# eif1b (Eukaryotic Translation initiation factor 1B) in Xenopus tropicalis

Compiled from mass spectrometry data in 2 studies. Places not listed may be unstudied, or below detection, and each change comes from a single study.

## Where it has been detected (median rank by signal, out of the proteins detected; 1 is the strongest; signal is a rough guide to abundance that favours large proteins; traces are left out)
- toe tip with claw  no. 960 of 2100 (1 study)
- back skin  no. 970 of 2100 (1 study)
- toe tip  no. 1100 of 2300 (1 study)
- embryo  no. 1000 of 1900 (1 study)